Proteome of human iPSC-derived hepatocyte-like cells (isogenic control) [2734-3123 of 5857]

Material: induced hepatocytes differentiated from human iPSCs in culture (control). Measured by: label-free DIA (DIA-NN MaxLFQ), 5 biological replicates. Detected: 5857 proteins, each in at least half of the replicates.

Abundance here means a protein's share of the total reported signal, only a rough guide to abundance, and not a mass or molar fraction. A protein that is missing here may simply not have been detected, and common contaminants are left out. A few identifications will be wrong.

2734. PPIL1  48 ppm
2735. PPFIA1  48 ppm
2736. HS1BP3  48 ppm
2737. EPHA1  48 ppm
2738. RCC1  48 ppm
2739. DDX47  48 ppm
2740. PPCS  48 ppm
2741. GUSB  48 ppm
2742. CEP295  48 ppm
2743. PES1  48 ppm
2744. SMARCD1  48 ppm
2745. MTA3  48 ppm
2746. CCDC22  48 ppm
2747. NECTIN1  48 ppm
2748. MRPS10  48 ppm
2749. BRIX1  48 ppm
2750. COQ7  48 ppm
2751. CDK16  48 ppm
2752. ARHGEF2  48 ppm
2753. BACC1  47 ppm
2754. RPS6KA3  47 ppm
2755. AJUBA  47 ppm
2756. THOC3  47 ppm
2757. GAR1  47 ppm
2758. BYSL  47 ppm
2759. TNIK  47 ppm
2760. SKIC3  47 ppm
2761. GCC2  47 ppm
2762. LARP7  47 ppm
2763. CYP20A1  47 ppm
2764. NHSL3  47 ppm
2765. ERAP1  47 ppm
2766. OGFR  47 ppm
2767. ACOT8  47 ppm
2768. NUDCD1  47 ppm
2769. GCHFR  47 ppm
2770. MAD1L1  47 ppm
2771. NUDT8  47 ppm
2772. VPS11  47 ppm
2773. TXNDC15  47 ppm
2774. LSM12  47 ppm
2775. MIEF2  47 ppm, seen in 4 of 5
2776. ASH2L  47 ppm
2777. SDC4  47 ppm
2778. DNAJC19  47 ppm
2779. CADM1  47 ppm
2780. VPS33A  47 ppm
2781. FABP3  47 ppm
2782. NME6  47 ppm
2783. PTDSS2  47 ppm
2784. VWA8  47 ppm
2785. DDX50  47 ppm
2786. RFC4  47 ppm
2787. GTPBP4  47 ppm
2788. ATAD3B  46 ppm
2789. EIF3M  46 ppm
2790. HNF4A  46 ppm
2791. DNAJC13  46 ppm
2792. PTPA  46 ppm
2793. SMARCA4  46 ppm
2794. VAV2  46 ppm
2795. AMN  46 ppm
2796. THUMPD1  46 ppm
2797. CLMP  46 ppm
2798. RAB5A  46 ppm
2799. OSGEP  46 ppm
2800. RPP25L  46 ppm
2801. THNSL1  46 ppm
2802. MSI2  46 ppm
2803. ZCCHC8  46 ppm
2804. CA2  46 ppm
2805. PPIC  46 ppm
2806. GLYCTK  46 ppm
2807. AIFM2  46 ppm
2808. NCEH1  46 ppm
2809. DDAH1  46 ppm
2810. CAMSAP3  46 ppm
2811. FAM20B  46 ppm
2812. PDCD11  46 ppm
2813. SCPEP1  46 ppm
2814. PLXNA1  46 ppm
2815. MSH2  46 ppm
2816. AKAP17A  46 ppm
2817. HSD17B2  46 ppm
2818. FAH  46 ppm
2819. CPT1A  46 ppm
2820. MT-ATP6  46 ppm
2821. AGRN  46 ppm
2822. SOAT1  46 ppm
2823. MICAL2  46 ppm
2824. FAM20C  46 ppm
2825. IMPA2  46 ppm
2826. TTC1  46 ppm
2827. AKR1B1  45 ppm
2828. DDX24  45 ppm
2829. PDLIM3  45 ppm
2830. COPS4  45 ppm
2831. WASHC4  45 ppm
2832. SPTLC3  45 ppm
2833. TSPAN9  45 ppm
2834. F3  45 ppm
2835. PPIH  45 ppm
2836. SLC38A10  45 ppm
2837. RETSAT  45 ppm
2838. INTS13  45 ppm
2839. ADK  45 ppm
2840. EMC3  45 ppm
2841. TWF1  45 ppm
2842. WDR33  45 ppm
2843. PLXNB2  45 ppm
2844. TMEM9  45 ppm
2845. GTPBP6  45 ppm
2846. FAAH  45 ppm
2847. SAP30L  45 ppm
2848. TBRG4  45 ppm
2849. COQ6  45 ppm
2850. CLN5  45 ppm
2851. TVP23B  45 ppm
2852. SH3PXD2B  45 ppm
2853. GCLC  45 ppm
2854. AKAP8L  45 ppm
2855. PHF8  45 ppm
2856. SLC35B3  45 ppm
2857. PPP2R1B  45 ppm
2858. NDUFAF5  45 ppm
2859. FAM91A1  44 ppm
2860. TM7SF2  44 ppm
2861. FLVCR1  44 ppm
2862. C19orf53  44 ppm
2863. CNNM3  44 ppm
2864. RAD21  44 ppm
2865. NME1  44 ppm
2866. HMGA1  44 ppm
2867. NDUFAB1  44 ppm
2868. POFUT1  44 ppm
2869. ITCH  44 ppm
2870. LRRC40  44 ppm
2871. ORC5  44 ppm, seen in 3 of 5
2872. ZNF358  44 ppm
2873. SMARCE1  44 ppm
2874. NAALAD2  44 ppm
2875. TMEM87A  44 ppm
2876. NOC3L  44 ppm
2877. INPP5F  44 ppm
2878. RIGI  44 ppm
2879. MPRIP  44 ppm
2880. PLPBP  44 ppm
2881. EEFSEC  44 ppm
2882. HSPB8  44 ppm
2883. CLPB  44 ppm
2884. PIR  44 ppm
2885. ARHGEF1  44 ppm
2886. PCM1  44 ppm
2887. DNAJA3  44 ppm
2888. SPATS2  43 ppm
2889. MSH6  43 ppm
2890. CDIPT  43 ppm
2891. GPX7  43 ppm
2892. SEPTIN6  43 ppm
2893. SLC25A22  43 ppm
2894. GLOD4  43 ppm
2895. RNPS1  43 ppm
2896. MICAL1  43 ppm
2897. PARP14  43 ppm
2898. DUSP3  43 ppm
2899. GJA1  43 ppm
2900. ISCA1  43 ppm
2901. HIP1R  43 ppm
2902. PSAPL1  43 ppm
2903. TMEM177  43 ppm
2904. CUL5  43 ppm
2905. CHCHD1  43 ppm
2906. NOMO1  43 ppm
2907. ENPP4  43 ppm
2908. RNF121  43 ppm
2909. MRPS21  43 ppm
2910. S100A4  43 ppm
2911. KANK4  43 ppm
2912. LPCAT1  43 ppm
2913. RBM12  43 ppm
2914. OCIAD2  43 ppm
2915. TRIM38  43 ppm
2916. MT1X  43 ppm
2917. DYNC1LI2  43 ppm
2918. REEP4  43 ppm
2919. CMC4  43 ppm
2920. NAGPA  43 ppm
2921. CDC73  43 ppm
2922. ATP7B  43 ppm
2923. MTOR  43 ppm
2924. DCTD  43 ppm
2925. PAFAH1B3  43 ppm
2926. DGUOK  43 ppm
2927. GLMP  43 ppm
2928. SLC27A1  42 ppm
2929. TMEM135  42 ppm
2930. TAB1  42 ppm
2931. NXF1  42 ppm
2932. COG8  42 ppm
2933. GOLGA3  42 ppm
2934. PATJ  42 ppm
2935. SULT1A3/SULT1A4  42 ppm
2936. PARN  42 ppm
2937. IBA57  42 ppm
2938. SYNE2  42 ppm
2939. EPHB4  42 ppm
2940. TRMT112  42 ppm
2941. COG1  42 ppm
2942. NXN  42 ppm
2943. MTARC1  42 ppm
2944. DAXX  42 ppm
2945. SLC29A1  42 ppm
2946. NCK2  42 ppm
2947. EXOSC6  42 ppm
2948. MOSPD1  42 ppm
2949. TRIM3  42 ppm
2950. RNF2  42 ppm
2951. PCID2  42 ppm
2952. RNF40  42 ppm
2953. MMAB  42 ppm
2954. SELENBP1  42 ppm
2955. PPOX  42 ppm
2956. SFXN4  42 ppm
2957. ANKRD17  42 ppm
2958. CDC42EP1  42 ppm
2959. SETD3  42 ppm
2960. ELAC2  42 ppm
2961. PIGS  42 ppm
2962. DNAJC1  42 ppm
2963. VPS33B  42 ppm
2964. CHAMP1  42 ppm
2965. ENOPH1  42 ppm
2966. FOXRED1  42 ppm
2967. RGN  42 ppm
2968. CZIB  41 ppm
2969. HMGA2  41 ppm
2970. CCNY  41 ppm
2971. CDH6  41 ppm
2972. IKBIP  41 ppm
2973. NUBPL  41 ppm
2974. GAK  41 ppm
2975. ODR4  41 ppm
2976. PIEZO1  41 ppm
2977. TNS1  41 ppm
2978. MPPE1  41 ppm
2979. FNDC3A  41 ppm
2980. INSR  41 ppm
2981. SDF2  41 ppm
2982. SDF2L1  41 ppm
2983. VPS51  41 ppm
2984. PRKCZ  41 ppm
2985. VPS18  41 ppm
2986. RTN4IP1  41 ppm
2987. TRAPPC4  41 ppm
2988. CHID1  41 ppm
2989. SMARCD2  41 ppm
2990. WASF2  41 ppm
2991. MOB1B/MOB1A  41 ppm
2992. GMPR2  41 ppm
2993. CLCN2  41 ppm
2994. KIAA0319L  41 ppm
2995. PAM16  41 ppm
2996. SUPT6H  41 ppm
2997. PPM1B  41 ppm
2998. ABCD1  41 ppm
2999. ADI1  41 ppm
3000. GRAMD1A  41 ppm
3001. PIN1  41 ppm
3002. OSTC  40 ppm
3003. ASL  40 ppm
3004. PAK1  40 ppm
3005. LRRFIP1  40 ppm
3006. SVIL  40 ppm
3007. SPECC1  40 ppm
3008. MYO19  40 ppm
3009. PLD2  40 ppm
3010. SLMAP  40 ppm
3011. NUP188  40 ppm
3012. MSI1  40 ppm
3013. PHYKPL  40 ppm, seen in 3 of 5
3014. CASP3  40 ppm
3015. ABCA1  40 ppm
3016. INTS1  40 ppm
3017. ZDHHC13  40 ppm
3018. TP53I11  40 ppm
3019. FOXA2  40 ppm
3020. PPHLN1  40 ppm
3021. WDR5  40 ppm
3022. STEAP1  40 ppm
3023. EIF2B1  40 ppm
3024. SMARCC2  40 ppm
3025. TMEM68  40 ppm
3026. PAPSS1  40 ppm
3027. SLC2A10  40 ppm
3028. MRPL40  40 ppm
3029. MED1  40 ppm
3030. EPSTI1  40 ppm
3031. ACAD10  40 ppm
3032. GLIPR2  40 ppm
3033. DIDO1  40 ppm
3034. TIMM23  40 ppm
3035. NEDD8  40 ppm
3036. ENPP1  40 ppm
3037. COLEC12  40 ppm
3038. CDH3  40 ppm
3039. CMBL  40 ppm
3040. EXOSC10  40 ppm
3041. NOC4L  40 ppm
3042. ERBIN  39 ppm
3043. LRCH4  39 ppm
3044. POLR1A  39 ppm
3045. CHORDC1  39 ppm
3046. LARP4B  39 ppm
3047. NUFIP2  39 ppm
3048. CARMIL1  39 ppm
3049. SEC22A  39 ppm
3050. TPM2  39 ppm
3051. NHLRC3  39 ppm
3052. RPA3  39 ppm
3053. TBCB  39 ppm
3054. SLC25A29  39 ppm
3055. MGME1  39 ppm
3056. VPS39  39 ppm
3057. CPSF4  39 ppm
3058. TSFM  39 ppm
3059. ACACA  39 ppm
3060. FAM114A2  39 ppm
3061. ME1  39 ppm
3062. AIP  39 ppm
3063. RNF170  39 ppm
3064. HMGCS1  39 ppm
3065. DOCK7  39 ppm
3066. GLUD2  39 ppm
3067. XPR1  39 ppm
3068. NLRX1  39 ppm
3069. MICU1  39 ppm
3070. RHBDF1  39 ppm
3071. PEG10  39 ppm
3072. POLB  39 ppm
3073. SRRM1  39 ppm
3074. COPS3  39 ppm
3075. HMGB3  39 ppm
3076. MRM3  39 ppm
3077. RRP9  39 ppm
3078. NPPB  39 ppm
3079. TPST1  39 ppm
3080. BRI3BP  38 ppm
3081. TMEM209  38 ppm
3082. LYPLAL1  38 ppm
3083. PPP4C  38 ppm
3084. UBR5  38 ppm
3085. OSGEPL1  38 ppm
3086. EPS8L1  38 ppm
3087. STS  38 ppm
3088. NCAPG  38 ppm, seen in 3 of 5
3089. CYRIB  38 ppm
3090. EIF2B5  38 ppm
3091. CLCN3  38 ppm
3092. UNC45A  38 ppm
3093. PLSCR1  38 ppm
3094. RETREG3  38 ppm
3095. PIK3C2A  38 ppm
3096. TSC22D2  38 ppm
3097. COMMD3  38 ppm
3098. RMDN3  38 ppm
3099. VPS4A  38 ppm
3100. LEO1  38 ppm
3101. KIAA1671  38 ppm
3102. NEU3  38 ppm
3103. PLXNB1  38 ppm
3104. ITPR3  38 ppm
3105. SFXN2  38 ppm
3106. BCKDK  38 ppm
3107. FMO1  38 ppm
3108. SLC12A7  38 ppm
3109. CUL2  38 ppm
3110. NOP14  38 ppm
3111. LAD1  38 ppm
3112. AGPAT5  38 ppm
3113. PPP1R18  38 ppm
3114. TRIP4  38 ppm
3115. WDR44  37 ppm
3116. GALNS  37 ppm
3117. CDC42EP3  37 ppm, seen in 4 of 5
3118. KIDINS220  37 ppm
3119. TOE1  37 ppm
3120. MLYCD  37 ppm
3121. RBBP6  37 ppm
3122. THOC7  37 ppm
3123. SIGMAR1  37 ppm